**CTHT_0033240 (Large ribosomal subunit protein uL23m), Chaetomium thermophilum**

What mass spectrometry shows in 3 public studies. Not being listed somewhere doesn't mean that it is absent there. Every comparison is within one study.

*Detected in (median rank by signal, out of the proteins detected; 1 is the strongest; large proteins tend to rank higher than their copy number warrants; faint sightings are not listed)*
  cultured cells	no. 1500 of 5000 (1 study)
  mycelium	no. 1600 of 3700 (1 study)

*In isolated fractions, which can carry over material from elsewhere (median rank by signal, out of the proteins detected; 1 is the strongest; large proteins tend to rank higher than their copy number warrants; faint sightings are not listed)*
  cultured cells, high-molecular-weight SEC fractions	no. 680 of 3000 (1 study)